**TRS130 – Trafficking protein particle complex II-specific subunit 130 homolog in Oryza sativa**

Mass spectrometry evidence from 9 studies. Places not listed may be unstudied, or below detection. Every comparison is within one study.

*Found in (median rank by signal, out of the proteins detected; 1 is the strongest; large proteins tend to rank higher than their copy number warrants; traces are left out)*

• cultured cells | no. 900 of 1900 (1 study)
• shoot | no. 1600 of 4300 (1 study)
• shoot (Oryza sativa with Rhizoctonia solani) | no. 1900 of 4300 (1 study)
• leaf (Oryza sativa with Magnaporthe oryzae) | no. 1500 of 2300 (1 study)
• leaf | no. 2700 of 6200 (5 studies, 910 to 4800)
• seedling | no. 2600 of 4200 (1 study)
• seed | no. 3700 of 6000 (1 study)

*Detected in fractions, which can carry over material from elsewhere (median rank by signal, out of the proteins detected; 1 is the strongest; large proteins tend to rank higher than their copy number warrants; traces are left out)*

• leaf sheath, plasma membrane | no. 77 of 1900 (1 study)

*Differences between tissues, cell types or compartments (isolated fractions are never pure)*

• seed vs leaf — Oryza sativa — 1.9x lower (n=3)